**Ccdc80 – Coiled-coil domain-containing protein 80, Rattus norvegicus**

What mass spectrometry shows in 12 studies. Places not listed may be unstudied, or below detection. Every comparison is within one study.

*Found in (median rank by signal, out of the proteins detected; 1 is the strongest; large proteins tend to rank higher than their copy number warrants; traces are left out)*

- cardiac fibroblasts [no. 420 of 2800 (1 study)]
- neurointermediate lobe of pituitary [no. 710 of 7400 (2 studies, 620 to 800)]
- cardiomyocyte-neuron co-culture [no. 720 of 2500 (1 study)]
- bone marrow mesenchymal stromal cells [no. 1400 of 7300 (1 study)]
- skeletal muscle [no. 2000 of 3400 (1 study)]
- cardiomyocytes [no. 1900 of 3000 (1 study)]
- astrocytes [no. 2500 of 3700 (1 study)]

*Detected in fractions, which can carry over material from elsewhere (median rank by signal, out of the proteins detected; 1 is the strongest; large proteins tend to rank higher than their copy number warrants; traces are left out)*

- L6 myoblasts, membranes [no. 540 of 6200 (1 study)]

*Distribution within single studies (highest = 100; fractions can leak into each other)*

- skeletal muscle 100, kidney 6

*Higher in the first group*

- neonatal rat ventricular myocytes in culture | Tbx18 transduction vs GFP transduction | 2x (n=5)

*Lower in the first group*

- membrane-enriched fraction of rat L6 myoblast cell line differentiated into myotubes | 1 day of differentiation vs undifferentiated myoblasts | 1.3x (n=3)
- membrane-enriched fraction of rat L6 myoblast cell line differentiated into myotubes | 3 days of differentiation vs undifferentiated myoblasts | 1.4x (n=3)
- rat alveolar macrophage NR8383 cells | iE-DAP with CDX vs iE-DAP alone | 1.9x (n=4)

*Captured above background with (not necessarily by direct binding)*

- streptavidin pull-downs of biotinylated proteins from neonatal rat ventricular cardiomyocytes expressing BioID2 | Cypher-BioID2 pull-down vs BioID2 alone | 2.6x (n=3)

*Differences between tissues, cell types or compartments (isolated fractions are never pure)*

- Rattus norvegicus | cardiac fibroblasts vs cardiomyocytes | 12x higher (n=3)
- femoral bone tissue of rats | defect callus with scaffold vs contralateral bone, non-diabetic rats, 21 days | 1.5x lower (n=4)
- Rattus norvegicus | leg muscle vs kidney | 18x higher (n=4)